== Lipid changes in calcific versus mildly diseased regions of tricuspid aortic valves from men ==

Tricuspid aortic valves from men having the valve replaced for severe aortic stenosis were dissected into calcific and mildly diseased regions, which are compared here. Calcific valve disease combines retention of plasma lipoproteins with osteogenic remodelling of the leaflet. Lipids were quantified per milligram of wet tissue with internal standards by reversed-phase LC-MS.

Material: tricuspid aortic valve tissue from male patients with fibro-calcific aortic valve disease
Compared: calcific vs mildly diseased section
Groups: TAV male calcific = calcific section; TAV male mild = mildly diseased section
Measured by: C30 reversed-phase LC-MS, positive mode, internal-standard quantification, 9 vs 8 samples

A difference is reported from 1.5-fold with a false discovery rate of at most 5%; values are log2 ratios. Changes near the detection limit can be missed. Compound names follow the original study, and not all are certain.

Of 475 compounds tested, 181 were higher and 6 lower in “TAV male calcific” than in “TAV male mild”.

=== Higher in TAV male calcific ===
LPC O-20:0: +3.2; LPC O-18:0: +3.2; Cer 18:0;O/16:0: +3.0; LPC O-16:0: +2.9; Cer 18:1;O/26:1: +2.8; Cer 18:2;O2/14:0: +2.7; LPC P-18:0: +2.5; Hex1Cer 33:1;O2: +2.4; LPC 22:4: +2.3; Cer 33:1;O2: +2.3; LPC 20:2: +2.3.
Hex1Cer 32:1;O2: +2.2; CE 22:4: +2.1; LPC 22:5: +2.1; Cer 18:0;O/24:1: +2.1; CE 24:4: +2.0; LPC 20:3: +2.0; Cer 17:0;O/24:0: +2.0; CE 24:5: +2.0; Cer 34:1;O2: +2.0; Hex1Cer 18:1;O2/25:0: +1.9; Cer 20:0;O/22:0: +1.9.
Cer 18:0;O/23:0: +1.8; LPC P-16:0: +1.8; Cer 18:1;O/24:0: +1.8; Cer 16:1;O2/24:2: +1.8; Cer 18:0;O/24:0: +1.8; CE 17:1: +1.7; SM 52:3;O3: +1.7; Cer 18:2;O2/16:0: +1.7; Cer 17:0;O3/24:0: +1.7; CE 16:1: +1.7; LPC 18:1: +1.7.
Hex3Cer 32:1;O2: +1.7; Cer 18:0;O/20:0: +1.7; Cer 18:0;O/22:0: +1.6; Cer 18:1;O/24:1: +1.6; SM 54:2;O3: +1.6; LPC 18:2: +1.6; Cer 39:1;O2: +1.5; CE 18:0: +1.5; Cer 17:0;O3/24:1: +1.5; Cer 19:0;O/24:0: +1.5; SM 52:2;O3: +1.5.
Cer 18:1;O/23:0: +1.5; SM 50:2;O3: +1.5; SM 34:2;O3: +1.5; LPC 17:1: +1.5; SM 34:0;O4: +1.5; Cer 18:2;O2/23:0: +1.5; LPC 20:4: +1.5; CE 18:3: +1.5; Cer 18:0;O4/24:0: +1.4; DG 34:3: +1.4; Cer 18:2;O2/20:0: +1.4.
LPC 22:6: +1.4; SM 34:2;O2: +1.4; Cer 18:1;O/22:0: +1.4; Hex2Cer 18:2;O2/22:0: +1.4; Hex1Cer 42:1;O2: +1.4; Cer 18:1;O2/22:2: +1.4; SM 32:1;O2: +1.4; Cer 19:1;O2/24:0: +1.3; DG 36:5: +1.3; SM 32:1;O3: +1.3; Hex1Cer 19:1;O2/24:0: +1.3.
SM 28:1;O2: +1.3; LPC 14:0: +1.3; LPC 16:0: +1.3; Cer 16:1;O2/24:0: +1.3; Hex2Cer 18:2;O2/16:0: +1.3; SM 34:3;O2: +1.3; CE 22:5: +1.3; SM 44:4;O2: +1.3; Cer 16:1;O2/22:0: +1.3; CE 20:3: +1.3; Cer 19:1;O2/22:0: +1.3.
LPC 24:1: +1.3; Cer 16:1;O2/24:1: +1.3; Hex1Cer 41:1;O2: +1.3; Cer 17:1;O2/24:1: +1.2; LPC 17:0: +1.2; Cer 18:0;O2/16:0: +1.2; LPI 18:1: +1.2; CE 16:0: +1.2; LPI 18:0: +1.2; LPC 20:1: +1.2; Hex2Cer 18:1;O2/24:1: +1.2.
Cer 18:2;O2/24:0: +1.2; DG 34:1: +1.2; LPC 18:0: +1.1; DG 33:1: +1.1; Cer 18:2;O2/22:0: +1.1; SM 33:1;O2: +1.1; LPC 20:0: +1.1; SM 32:2;O2: +1.1; Hex2Cer 18:1;O2/20:0: +1.1; LPC 16:1: +1.1; DG 38:6: +1.1.
Cer 18:1;O2/20:0: +1.1; Cer 18:1;O2/23:0: +1.1; SM 34:1;O4: +1.1; SM 35:1;O3: +1.1; Hex2Cer 18:1;O2/24:2: +1.1; DG 36:2: +1.1; SM 33:2;O2: +1.1; Hex2Cer 18:1;O2/18:0: +1.1; SM 33:1;O3: +1.1; DG 36:1: +1.1; SM 34:0;O3: +1.1.
Cer 18:2;O2/24:2: +1.1; DG 40:6: +1.1; SM 32:0;O3: +1.1; Cer 35:1;O2: +1.0; Cer 18:1;O2/25:1: +1.0; Cer 18:1;O2/24:0: +1.0; SM 39:1;O2: +1.0; Hex2Cer 18:1;O2/16:0: +1.0; Cholesterol: +1.0; Cer 19:1;O2/24:1: +1.0; GM3 42:1;O2: +1.0.
SM 32:0;O2: +1.0; Cer 18:0;O2/23:0: +1.0; SM 41:2;O2: +1.0; Cer 18:1;O2/22:0: +1.0; SM 34:1;O3: +1.0; SM 41:1;O2: +1.0; CE 18:1: +1.0; SM 44:3;O2: +1.0; SM 31:1;O2: +1.0; SM 39:2;O2: +1.0; Hex1Cer 18:1;O2/22:0: +0.9.
Hex2Cer 18:1;O2/24:0: +0.9; GM3 42:2;O2: +0.9; SM 35:2;O2: +0.9; SM 43:3;O2: +0.9; DG 18:1_20:1: +0.9; Hex1Cer 38:1;O2: +0.9; SM 36:3;O2: +0.9; Hex1Cer 18:1;O2/16:0: +0.9; PG 18:2_22:6: +0.9; CE 20:5: +0.9; SM 40:2;O2: +0.9.
Cer 18:1;O2/24:1: +0.9; SM 33:0;O2: +0.9; Cer 18:1;O2/26:1: +0.9; SM 30:0;O2: +0.9; Cer 18:0;O2/24:0: +0.9; CE 20:4: +0.9; Cer 18:0;O3/22:0: +0.8; DG 34:2: +0.8; DG 36:3: +0.8; Cer 18:2;O2/24:1: +0.8; SM 34:0;O2: +0.8.
SM 42:3;O2: +0.8; TG 62:9: +0.8; Cer 44:3;O2: +0.8; Hex2Cer 18:1;O2/22:0: +0.8; Cer 18:0;O2/22:0: +0.7; Cer 18:0;O2/20:0: +0.7; SM 43:2;O2: +0.7; LPE 16:0: +0.7; CE 22:6: +0.7; CE 18:2: +0.7; Cer 18:0;O3/23:0: +0.7.
SM 38:2;O2: +0.7; LPE P-18:0: +0.7; Cer 18:0;O3/24:1: +0.7; Cer 18:2;O2/18:0: +0.7; DG 18:0_22:4: +0.7; SM 43:1;O2: +0.7; DG 18:0_22:5: +0.7; SM 42:1;O3: +0.7; SM 37:2;O2: +0.7; SM 40:1;O2: +0.6; LPE P-16:0: +0.6.
LPE 18:0: +0.6; SM 35:0;O2: +0.6; Cer 18:1;O2/26:0: +0.6; Cer 18:1;O2/19:0: +0.6; PC O-16:0_16:0: +0.6.

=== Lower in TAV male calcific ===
PS 18:1_20:1: -1.4; PS 18:1_22:1: -1.4; PS 18:0_18:1: -1.1; CL 72:7: -0.9; CL 72:6: -0.9; PS 18:0_22:5: -0.7.

Ether-linked lysophosphatidylcholines (LPC O-20:0, O-18:0, O-16:0) and several ceramides lead the increases, products expected from phospholipase A2 and sphingomyelinase acting on deposited lipoproteins. On the decreased side are phosphatidylserines and the mitochondrial cardiolipins CL 72:7 and CL 72:6, consistent with loss of cellular material in calcified tissue.